## Protein abundance in human TC-106 Ewing sarcoma cells carrying an uninduced EWSR1-ERG shRNA [1-472 of 4720]

TC-106 is a Ewing sarcoma cell line that carries the less common EWSR1-ERG fusion instead of EWSR1-FLI1. Like the FLI1 version, this fusion acts as an aberrant ETS transcription factor. The cells hold a doxycycline-inducible shRNA against the fusion, and this material was grown without doxycycline.

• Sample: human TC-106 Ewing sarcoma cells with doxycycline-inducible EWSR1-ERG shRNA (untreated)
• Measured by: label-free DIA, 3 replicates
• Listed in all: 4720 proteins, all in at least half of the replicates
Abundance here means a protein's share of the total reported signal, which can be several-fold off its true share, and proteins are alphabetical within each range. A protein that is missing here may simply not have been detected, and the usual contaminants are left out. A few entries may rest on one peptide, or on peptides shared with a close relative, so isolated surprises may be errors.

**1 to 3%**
• Elongation factor 2 (EEF2)
• Alpha-enolase (ENO1)
• Glyceraldehyde-3-phosphate dehydrogenase (GAPDH)
• Histone H4 (H4C1)
• Heat shock cognate 71 kDa protein (HSPA8)
• 60 kDa heat shock protein, mitochondrial (HSPD1)
• Pyruvate kinase PKM (PKM)

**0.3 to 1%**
• Beta-actin-like protein 2 (ACTBL2)
• Fructose-bisphosphate aldolase A (ALDOA)
• ATP synthase F(1) complex subunit alpha, mitochondrial (ATP5F1A)
• ATP synthase F(1) complex subunit beta, mitochondrial (ATP5F1B)
• Calreticulin (CALR)
• Calnexin (CANX)
• Calpain-1 catalytic subunit (CAPN1)
• T-complex protein 1 subunit gamma (CCT3)
• Clathrin heavy chain 1 (CLTC)
• Collagen alpha-1(I) chain (COL1A1)
• Dihydropyrimidinase-related protein 2 (DPYSL2)
• Elongation factor 1-gamma (EEF1G)
• Fatty acid synthase (FASN)
• Filamin-A (FLNA)
• Fibronectin (FN1)
• Heterogeneous nuclear ribonucleoproteins A2/B1 (HNRNPA2B1)
• Heterogeneous nuclear ribonucleoprotein K (HNRNPK)
• Heterogeneous nuclear ribonucleoprotein U (HNRNPU)
• Heat shock protein HSP 90-alpha (HSP90AA1)
• Heat shock protein HSP 90-beta (HSP90AB1)
• Endoplasmin (HSP90B1)
• Endoplasmic reticulum chaperone BiP (HSPA5)
• Stress-70 protein, mitochondrial (HSPA9)
• Heat shock protein 105 kDa (HSPH1)
• L-lactate dehydrogenase A chain (LDHA)
• L-lactate dehydrogenase B chain (LDHB)
• Nucleolin (NCL)
• Nucleophosmin (NPM1)
• Phosphoglycerate kinase 1 (PGK1)
• Plectin (PLEC)
• Peptidyl-prolyl cis-trans isomerase A (PPIA)
• DNA-dependent protein kinase catalytic subunit (PRKDC)
• Transketolase (TKT)
• Triosephosphate isomerase (TPI1)
• Heat shock protein 75 kDa, mitochondrial (TRAP1)
• Tubulin beta chain (TUBB)
• Ubiquitin-like modifier-activating enzyme 1 (UBA1)
• Transitional endoplasmic reticulum ATPase (VCP)
• Vimentin (VIM)

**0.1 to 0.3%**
• Alanine--tRNA ligase, cytoplasmic (AARS1)
• ATP-binding cassette sub-family F member 1 (ABCF1)
• ATP-citrate synthase (ACLY)
• Alpha-actinin-4 (ACTN4)
• Adenosylhomocysteinase (AHCY)
• Annexin A1 (ANXA1)
• Annexin A5 (ANXA5)
• Annexin A6 (ANXA6)
• AP-2 complex subunit alpha-1 (AP2A1)
• Rho GDP-dissociation inhibitor 1 (ARHGDIA)
• Bifunctional purine biosynthesis protein ATIC (ATIC)
• Multifunctional protein CAD (CAD)
• Cullin-associated NEDD8-dissociated protein 1 (CAND1)
• T-complex protein 1 subunit beta (CCT2)
• T-complex protein 1 subunit delta (CCT4)
• T-complex protein 1 subunit epsilon (CCT5)
• T-complex protein 1 subunit zeta (CCT6A)
• T-complex protein 1 subunit eta (CCT7)
• T-complex protein 1 subunit theta (CCT8)
• CD2 antigen cytoplasmic tail-binding protein 2 (CD2BP2)
• Ceramide transfer protein (CERT1)
• Carboxylesterase 4A (CES4A)
• Cofilin-1 (CFL1)
• Collagen alpha-2(I) chain (COL1A2)
• Collagen alpha-1(II) chain (COL2A1)
• Citrate synthase, mitochondrial (CS)
• Exportin-2 (CSE1L)
• Drebrin (DBN1)
• Nucleolar RNA helicase 2 (DDX21)
• Probable ATP-dependent RNA helicase DDX5 (DDX5)
• ATP-dependent RNA helicase A (DHX9)
• Dynein axonemal heavy chain 8 (DNAH8)
• Dynamin-2 (DNM2)
• Dihydropyrimidinase-related protein 5 (DPYSL5)
• Cytoplasmic dynein 1 heavy chain 1 (DYNC1H1)
• Elongation factor 1-alpha 2 (EEF1A2)
• Elongation factor 1-beta (EEF1B2)
• Elongation factor 1-delta (EEF1D)
• Eukaryotic translation initiation factor 3 subunit A (EIF3A)
• Eukaryotic translation initiation factor 3 subunit B (EIF3B)
• Eukaryotic initiation factor 4A-I (EIF4A1)
• Band 4.1-like protein 2 (EPB41L2)
• Peptidyl-prolyl cis-trans isomerase FKBP4 (FKBP4)
• Fascin (FSCN1)
• Neutral alpha-glucosidase AB (GANAB)
• Rab GDP dissociation inhibitor beta (GDI2)
• Glucose-6-phosphate isomerase (GPI)
• Glutathione S-transferase P (GSTP1)
• Histone H1.5 (H1-5)
• Heterogeneous nuclear ribonucleoproteins C1/C2 (HNRNPC)
• Heterogeneous nuclear ribonucleoprotein D0 (HNRNPD)
• Heterogeneous nuclear ribonucleoprotein H (HNRNPH1)
• Heterogeneous nuclear ribonucleoprotein L (HNRNPL)
• Heterogeneous nuclear ribonucleoprotein M (HNRNPM)
• Putative heat shock protein HSP 90-beta 4 (HSP90AB4P)
• Heat shock 70 kDa protein 4 (HSPA4)
• Heat shock 70 kDa protein 4L (HSPA4L)
• E3 ubiquitin-protein ligase HUWE1 (HUWE1)
• Insulin-like growth factor 2 mRNA-binding protein 1 (IGF2BP1)
• Interleukin enhancer-binding factor 3 (ILF3)
• Importin-5 (IPO5)
• Ras GTPase-activating-like protein IQGAP1 (IQGAP1)
• Integrin alpha-6 (ITGA6)
• Far upstream element-binding protein 2 (KHSRP)
• Importin subunit alpha-1 (KPNA2)
• Importin subunit beta-1 (KPNB1)
• Lamin-B1 (LMNB1)
• Leucine-rich PPR motif-containing protein, mitochondrial (LRPPRC)
• S-adenosylmethionine synthase isoform type-2 (MAT2A)
• Matrin-3 (MATR3)
• DNA replication licensing factor MCM3 (MCM3)
• DNA replication licensing factor MCM5 (MCM5)
• Malate dehydrogenase, cytoplasmic (MDH1)
• Malate dehydrogenase, mitochondrial (MDH2)
• Multiple inositol polyphosphate phosphatase 1 (MINPP1)
• Moesin (MSN)
• C-1-tetrahydrofolate synthase, cytoplasmic (MTHFD1)
• Myosin-9 (MYH9)
• Nuclear autoantigenic sperm protein (NASP)
• Non-POU domain-containing octamer-binding protein (NONO)
• 28S rRNA (cytosine(4447)-C(5))-methyltransferase (NOP2)
• Protein disulfide-isomerase (P4HB)
• Proliferation-associated protein 2G4 (PA2G4)
• Poly(rC)-binding protein 1 (PCBP1)
• Poly(rC)-binding protein 2 (PCBP2)
• Proliferating cell nuclear antigen (PCNA)
• Protein disulfide-isomerase A3 (PDIA3)
• Protein disulfide-isomerase A6 (PDIA6)
• Profilin-1 (PFN1)
• Phosphoglycerate mutase 1 (PGAM1)
• 6-phosphogluconate dehydrogenase, decarboxylating (PGD)
• Prohibitin 1 (PHB1)
• Prohibitin-2 (PHB2)
• D-3-phosphoglycerate dehydrogenase (PHGDH)
• Phosphoinositide 3-kinase adapter protein 1 (PIK3AP1)
• POTE ankyrin domain family member I (POTEI)
• Peroxiredoxin-1 (PRDX1)
• Peroxiredoxin-6 (PRDX6)
• Glucosidase 2 subunit beta (PRKCSH)
• Polypyrimidine tract-binding protein 1 (PTBP1)
• Prostaglandin E synthase 3 (PTGES3)
• Glutamine--tRNA ligase (QARS1)
• Small ribosomal subunit protein RACK1 (RACK1)
• GTP-binding nuclear protein Ran (RAN)
• E3 ubiquitin-protein ligase RNF213 (RNF213)
• Ribonuclease inhibitor (RNH1)
• Large ribosomal subunit protein uL11 (RPL12)
• Large ribosomal subunit protein eL13 (RPL13)
• Large ribosomal subunit protein uL14 (RPL23)
• Large ribosomal subunit protein uL3 (RPL3)
• Large ribosomal subunit protein uL4 (RPL4)
• Large ribosomal subunit protein eL6 (RPL6)
• Large ribosomal subunit protein uL30 (RPL7)
• Large ribosomal subunit protein eL8 (RPL7A)
• Large ribosomal subunit protein uL6 (RPL9)
• Large ribosomal subunit protein P1 (RPLP1)
• Small ribosomal subunit protein uS11 (RPS14)
• Small ribosomal subunit protein uS19 (RPS15)
• Small ribosomal subunit protein uS5 (RPS2)
• Small ribosomal subunit protein uS3 (RPS3)
• Small ribosomal subunit protein eS1 (RPS3A)
• Small ribosomal subunit protein eS4, X isoform (RPS4X)
• Small ribosomal subunit protein eS8 (RPS8)
• Small ribosomal subunit protein uS2 (RPSA)
• RUN and FYVE domain-containing protein 2 (RUFY2)
• SCY1-like protein 2 (SCYL2)
• Septin-10 (SEPTIN10)
• SERPINE1 mRNA-binding protein 1 (SERBP1)
• Splicing factor, proline- and glutamine-rich (SFPQ)
• Serine hydroxymethyltransferase, mitochondrial (SHMT2)
• Amino acid transporter heavy chain SLC3A2 (SLC3A2)
• U5 small nuclear ribonucleoprotein 200 kDa helicase (SNRNP200)
• Sorbitol dehydrogenase (SORD)
• Signal recognition particle subunit SRP68 (SRP68)
• Stress-induced-phosphoprotein 1 (STIP1)
• T-complex protein 1 subunit alpha (TCP1)
• Talin-1 (TLN1)
• Transcription intermediary factor 1-beta (TRIM28)
• Tubulin beta-1 chain (TUBB1)
• Elongation factor Tu, mitochondrial (TUFM)
• Ubiquitin-conjugating enzyme E2 L3 (UBE2L3)
• Ubiquitin carboxyl-terminal hydrolase isozyme L1 (UCHL1)
• Non-selective voltage-gated ion channel VDAC1 (VDAC1)
• Exportin-1 (XPO1)
• X-ray repair cross-complementing protein 5 (XRCC5)
• X-ray repair cross-complementing protein 6 (XRCC6)
• Y-box-binding protein 1 (YBX1)
• 14-3-3 protein epsilon (YWHAE)
• 14-3-3 protein zeta/delta (YWHAZ)

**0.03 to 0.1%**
• ATP-binding cassette sub-family E member 1 (ABCE1)
• Apoptotic chromatin condensation inducer in the nucleus (ACIN1)
• Aconitate hydratase, mitochondrial (ACO2)
• Alpha-actinin-1 (ACTN1)
• Actin-related protein 2 (ACTR2)
• Activator of 90 kDa heat shock protein ATPase homolog 1 (AHSA1)
• Alpha-aminoadipic semialdehyde dehydrogenase (ALDH7A1)
• THO complex subunit 4 (ALYREF)
• Annexin A2 (ANXA2)
• DNA repair nuclease/redox regulator APEX1 (APEX1)
• Sodium/potassium-transporting ATPase subunit alpha-1 (ATP1A1)
• Sarcoplasmic/endoplasmic reticulum calcium ATPase 2 (ATP2A2)
• V-type proton ATPase catalytic subunit A (ATP6V1A)
• Brain acid soluble protein 1 (BASP1)
• Bridge-like lipid transfer protein family member 3A (BLTP3A)
• Transcription factor BTF3 (BTF3)
• Calcyclin-binding protein (CACYBP)
• Calmodulin (CALM1)
• Adenylyl cyclase-associated protein 1 (CAP1)
• Caprin-1 (CAPRIN1)
• F-actin-capping protein subunit alpha-1 (CAPZA1)
• F-actin-capping protein subunit beta (CAPZB)
• Cell cycle and apoptosis regulator protein 2 (CCAR2)
• Cyclin-dependent kinase 1 (CDK1)
• Charged multivesicular body protein 4a (CHMP4A)
• Chordin (CHRD)
• Creatine kinase B-type (CKB)
• Chloride intracellular channel protein 1 (CLIC1)
• Chloride intracellular channel protein 4 (CLIC4)
• CAP-Gly domain-containing linker protein 2 (CLIP2)
• Collagen alpha-1(III) chain (COL3A1)
• Coatomer subunit alpha (COPA)
• Cysteine-rich protein 2 (CRIP2)
• Cold shock domain-containing protein E1 (CSDE1)
• CTP synthase 1 (CTPS1)
• Cathepsin D (CTSD)
• NADH-cytochrome b5 reductase 3 (CYB5R3)
• Aspartate--tRNA ligase, cytoplasmic (DARS1)
• DNA damage-binding protein 1 (DDB1)
• Dolichyl-diphosphooligosaccharide--protein glycosyltransferase 48 kDa subunit (DDOST)
• ATP-dependent RNA helicase DDX1 (DDX1)
• Probable ATP-dependent RNA helicase DDX17 (DDX17)
• Spliceosome RNA helicase DDX39B (DDX39B)
• Probable ATP-dependent RNA helicase DDX46 (DDX46)
• ATP-dependent RNA helicase DHX15 (DHX15)
• DnaJ homolog subfamily A member 1 (DNAJA1)
• DnaJ homolog subfamily B member 1 (DNAJB1)
• Dedicator of cytokinesis protein 5 (DOCK5)
• Deoxyuridine 5'-triphosphate nucleotidohydrolase, mitochondrial (DUT)
• Elongation factor 1-alpha 1 (EEF1A1)
• 116 kDa U5 small nuclear ribonucleoprotein component (EFTUD2)
• Eukaryotic translation initiation factor 3 subunit D (EIF3D)
• Eukaryotic translation initiation factor 3 subunit E (EIF3E)
• Eukaryotic translation initiation factor 3 subunit G (EIF3G)
• Eukaryotic translation initiation factor 3 subunit I (EIF3I)
• Eukaryotic initiation factor 4A-III (EIF4A3)
• Eukaryotic translation initiation factor 4 gamma 1 (EIF4G1)
• Eukaryotic translation initiation factor 4 gamma 2 (EIF4G2)
• Eukaryotic translation initiation factor 4H (EIF4H)
• Eukaryotic translation initiation factor 5A-1 (EIF5A)
• Elongator complex protein 3 (ELP3)
• Gamma-enolase (ENO2)
• Bifunctional glutamate/proline--tRNA ligase (EPRS1)
• S-formylglutathione hydrolase (ESD)
• Extended synaptotagmin-1 (ESYT1)
• Eukaryotic peptide chain release factor subunit 1 (ETF1)
• Exosome complex component RRP40 (EXOSC3)
• Fumarate hydratase, mitochondrial (FH)
• Filamin-B (FLNB)
• Far upstream element-binding protein 1 (FUBP1)
• RNA-binding protein FUS (FUS)
• Tyrosine-protein kinase Fyn (FYN)
• Ras GTPase-activating protein-binding protein 1 (G3BP1)
• Glucose-6-phosphate 1-dehydrogenase (G6PD)
• Glycine--tRNA ligase (GARS1)
• Trifunctional purine biosynthetic protein adenosine-3 (GART)
• Stalled ribosome sensor GCN1 (GCN1)
• Golgi apparatus protein 1 (GLG1)
• Glutaredoxin-3 (GLRX3)
• GMP synthase [glutamine-hydrolyzing] (GMPS)
• Guanine nucleotide-binding protein subunit alpha-13 (GNA13)
• Aspartate aminotransferase, cytoplasmic (GOT1)
• Glutathione S-transferase omega-1 (GSTO1)
• General transcription factor II-I (GTF2I)
• Histone H3.1 (H3C1)
• Trifunctional enzyme subunit alpha, mitochondrial (HADHA)
• High mobility group protein B1 (HMGB1)
• Hydroxymethylglutaryl-CoA synthase, cytoplasmic (HMGCS1)
• Heterogeneous nuclear ribonucleoprotein A0 (HNRNPA0)
• Heterogeneous nuclear ribonucleoprotein A1 (HNRNPA1)
• Heterogeneous nuclear ribonucleoprotein A3 (HNRNPA3)
• Heterogeneous nuclear ribonucleoprotein A/B (HNRNPAB)
• Heterogeneous nuclear ribonucleoprotein D-like (HNRNPDL)
• Heterogeneous nuclear ribonucleoprotein F (HNRNPF)
• Heterogeneous nuclear ribonucleoprotein R (HNRNPR)
• 3-hydroxyacyl-CoA dehydrogenase type-2 (HSD17B10)
• Putative heat shock protein HSP 90-beta 2 (HSP90AB2P)
• Heat shock protein beta-1 (HSPB1)
• 10 kDa heat shock protein, mitochondrial (HSPE1)
• Isoleucine--tRNA ligase, cytoplasmic (IARS1)
• Interleukin enhancer-binding factor 2 (ILF2)
• MICOS complex subunit MIC60 (IMMT)
• Inosine-5'-monophosphate dehydrogenase 2 (IMPDH2)
• Importin-4 (IPO4)
• Importin-7 (IPO7)
• Inositol-3-phosphate synthase 1 (ISYNA1)
• Lysine--tRNA ligase (KARS1)
• Cytosol aminopeptidase (LAP3)
• La-related protein 1 (LARP1)
• Leucine--tRNA ligase, cytoplasmic (LARS1)
• Protein ERGIC-53 (LMAN1)
• Lysosomal cobalamin transport escort protein LMBD1 (LMBRD1)
• Prelamin-A/C (LMNA)
• Leucine-rich repeat-containing protein 59 (LRRC59)
• Leukotriene A-4 hydrolase (LTA4H)
• Melanoma-associated antigen E1 (MAGEE1)
• Microtubule-associated protein 4 (MAP4)
• Microtubule-associated protein RP/EB family member 1 (MAPRE1)
• Methionine--tRNA ligase, cytoplasmic (MARS1)
• DNA replication licensing factor MCM2 (MCM2)
• DNA replication licensing factor MCM4 (MCM4)
• DNA replication licensing factor MCM6 (MCM6)
• DNA replication licensing factor MCM7 (MCM7)
• Mediator of RNA polymerase II transcription subunit 14 (MED14)
• Methionine aminopeptidase 2 (METAP2)
• Macrophage migration inhibitory factor (MIF)
• Nucleosome assembly protein 1-like 1 (NAP1L1)
• Asparagine--tRNA ligase, cytoplasmic (NARS1)
• Nestin (NES)
• Nucleoside diphosphate kinase A (NME1)
• NAD(P) transhydrogenase, mitochondrial (NNT)
• Nucleolar protein 11 (NOL11)
• Nardilysin (NRDC)
• Nuclear migration protein nudC (NUDC)
• Nuclear pore complex protein Nup155 (NUP155)
• Nuclear RNA export factor 1 (NXF1)
• Obg-like ATPase 1 (OLA1)
• Deubiquitinase OTUD6B (OTUD6B)
• Polyadenylate-binding protein 1 (PABPC1)
• Bifunctional phosphoribosylaminoimidazole carboxylase/phosphoribosylaminoimidazole succinocarboxamide synthetase (PAICS)
• Parkinson disease protein 7 (PARK7)
• Poly [ADP-ribose] polymerase 1 (PARP1)
• Programmed cell death 6-interacting protein (PDCD6IP)
• Protein disulfide-isomerase A4 (PDIA4)
• Phosphatidylethanolamine-binding protein 1 (PEBP1)
• 6-phosphogluconolactonase (PGLS)
• Glucose 1,6-bisphosphate synthase (PGM2L1)
• 1-phosphatidylinositol 4,5-bisphosphate phosphodiesterase beta-4 (PLCB4)
• Inorganic pyrophosphatase (PPA1)
• Peptidyl-prolyl cis-trans isomerase B (PPIB)
• Serine/threonine-protein phosphatase 2A 65 kDa regulatory subunit A alpha isoform (PPP2R1A)
• Peroxiredoxin-2 (PRDX2)
• Thioredoxin-dependent peroxide reductase, mitochondrial (PRDX3)
• Protein arginine N-methyltransferase 1 (PRMT1)
• Protein arginine N-methyltransferase 5 (PRMT5)
• Pre-mRNA-processing factor 19 (PRPF19)
• Pre-mRNA-processing-splicing factor 8 (PRPF8)
• Phosphoserine aminotransferase (PSAT1)
• Proteasome subunit alpha type-1 (PSMA1)
• Proteasome subunit alpha type-2 (PSMA2)
• Proteasome subunit beta type-4 (PSMB4)
• 26S proteasome regulatory subunit 4 (PSMC1)
• 26S proteasome regulatory subunit 7 (PSMC2)
• 26S proteasome regulatory subunit 6A (PSMC3)
• 26S proteasome regulatory subunit 6B (PSMC4)
• 26S proteasome regulatory subunit 8 (PSMC5)
• 26S proteasome regulatory subunit 10B (PSMC6)
• 26S proteasome non-ATPase regulatory subunit 1 (PSMD1)
• 26S proteasome non-ATPase regulatory subunit 11 (PSMD11)
• 26S proteasome non-ATPase regulatory subunit 2 (PSMD2)
• 26S proteasome non-ATPase regulatory subunit 3 (PSMD3)
• 26S proteasome non-ATPase regulatory subunit 8 (PSMD8)
• Prothymosin alpha (PTMA)
• Poly(U)-binding-splicing factor PUF60 (PUF60)
• Ras-related protein Rab-7a (RAB7A)
• Ran-specific GTPase-activating protein (RANBP1)
• Arginine--tRNA ligase, cytoplasmic (RARS1)
• Probable RNA-binding protein 46 (RBM46)
• Protein RCC2 (RCC2)
• Rho family-interacting cell polarization regulator 1 (RIPOR1)
• Large ribosomal subunit protein uL16 (RPL10)
• Large ribosomal subunit protein uL1 (RPL10A)
• Large ribosomal subunit protein uL5 (RPL11)
• Large ribosomal subunit protein uL13 (RPL13A)
• Large ribosomal subunit protein eL14 (RPL14)
• Large ribosomal subunit protein eL15 (RPL15)
• Large ribosomal subunit protein uL22 (RPL17)
• Large ribosomal subunit protein eL18 (RPL18)
• Large ribosomal subunit protein eL20 (RPL18A)
• Large ribosomal subunit protein eL19 (RPL19)
• Large ribosomal subunit protein eL22 (RPL22)
• Large ribosomal subunit protein uL23 (RPL23A)
• Large ribosomal subunit protein eL27 (RPL27)
• Large ribosomal subunit protein uL15 (RPL27A)
• Large ribosomal subunit protein eL30 (RPL30)
• Large ribosomal subunit protein eL31 (RPL31)
• Large ribosomal subunit protein uL18 (RPL5)
• Large ribosomal subunit protein uL2 (RPL8)
• Large ribosomal subunit protein P2 (RPLP2)
• Dolichyl-diphosphooligosaccharide--protein glycosyltransferase subunit 1 (RPN1)
• Dolichyl-diphosphooligosaccharide--protein glycosyltransferase subunit 2 (RPN2)
• Small ribosomal subunit protein eS10 (RPS10)
• Small ribosomal subunit protein uS17 (RPS11)
• Small ribosomal subunit protein uS15 (RPS13)
• Small ribosomal subunit protein uS8 (RPS15A)
• Small ribosomal subunit protein uS9 (RPS16)
• Small ribosomal subunit protein eS17 (RPS17)
• Small ribosomal subunit protein uS13 (RPS18)
• Small ribosomal subunit protein eS19 (RPS19)
• Small ribosomal subunit protein uS12 (RPS23)
• Small ribosomal subunit protein eS25 (RPS25)
• Small ribosomal subunit protein uS7 (RPS5)
• Small ribosomal subunit protein eS6 (RPS6)
• Small ribosomal subunit protein eS7 (RPS7)
• Small ribosomal subunit protein uS4 (RPS9)
• Ribosome-binding protein 1 (RRBP1)
• Lysine-specific demethylase RSBN1L (RSBN1L)
• RNA-splicing ligase RtcB homolog (RTCB)
• Reticulon-4 (RTN4)
• RuvB-like 1 (RUVBL1)
• RuvB-like 2 (RUVBL2)
• SAC3 domain-containing protein 1 (SAC3D1)
• Saccharopine dehydrogenase-like oxidoreductase (SCCPDH)
• Serpin H1 (SERPINH1)
• Protein SET (SET)
• Splicing factor 3A subunit 1 (SF3A1)
• Splicing factor 3B subunit 1 (SF3B1)
• Splicing factor 3B subunit 2 (SF3B2)
• Splicing factor 3B subunit 3 (SF3B3)
• Solute carrier family 12 member 2 (SLC12A2)
• Solute carrier family 25 member 3 (SLC25A3)
• Structural maintenance of chromosomes protein 3 (SMC3)
• Staphylococcal nuclease domain-containing protein 1 (SND1)
• Small nuclear ribonucleoprotein Sm D2 (SNRPD2)
• Small nuclear ribonucleoprotein Sm D3 (SNRPD3)
• Spectrin alpha chain, non-erythrocytic 1 (SPTAN1)
• Spectrin beta chain, non-erythrocytic 1 (SPTBN1)
• Serine/arginine-rich splicing factor 1 (SRSF1)
• Lupus La protein (SSB)
• FACT complex subunit SSRP1 (SSRP1)
• Serine-threonine kinase receptor-associated protein (STRAP)
• Protein SGT1 homolog (SUGT1)
• FACT complex subunit SPT16 (SUPT16H)
• Transcription elongation factor SPT6 (SUPT6H)
• Heterogeneous nuclear ribonucleoprotein Q (SYNCRIP)
• Threonine--tRNA ligase 1, cytoplasmic (TARS1)
• Transducin beta-like protein 3 (TBL3)
• Transferrin receptor protein 1 (TFRC)
• 182 kDa tankyrase-1-binding protein (TNKS1BP1)
• Transportin-1 (TNPO1)
• Tropomyosin alpha-3 chain (TPM3)
• Nucleoprotein TPR (TPR)
• Titin (TTN)
• Tubulin alpha-1C chain (TUBA1C)
• Tubulin alpha-8 chain (TUBA8)
• Tubulin beta-2A chain (TUBB2A)
• Tubulin beta-3 chain (TUBB3)
• Tubulin beta-4B chain (TUBB4B)
• Tubulin beta-6 chain (TUBB6)
• Tubulin beta-8 chain (TUBB8)
• Splicing factor U2AF 65 kDa subunit (U2AF2)
• UDP-N-acetylhexosamine pyrophosphorylase (UAP1)
• SUMO-activating enzyme subunit 2 (UBA2)
• E3 ubiquitin-protein ligase UBR4 (UBR4)
• UDP-glucose:glycoprotein glucosyltransferase 1 (UGGT1)
• Cytochrome b-c1 complex subunit 1, mitochondrial (UQCRC1)
• Ubiquitin carboxyl-terminal hydrolase 5 (USP5)
• Utrophin (UTRN)
• Valine--tRNA ligase (VARS1)
• Non-selective voltage-gated ion channel VDAC2 (VDAC2)
• Non-selective voltage-gated ion channel VDAC3 (VDAC3)
• Tyrosine--tRNA ligase, cytoplasmic (YARS1)
• Y-box-binding protein 3 (YBX3)
• 14-3-3 protein beta/alpha (YWHAB)
• 14-3-3 protein gamma (YWHAG)
• 14-3-3 protein theta (YWHAQ)
• Zyxin (ZYX)

Both chains of collagen I and fibronectin are among the top-ranked proteins. This suggests a line that produces extracellular matrix. Otherwise the top is dominated by glycolytic enzymes and chaperones.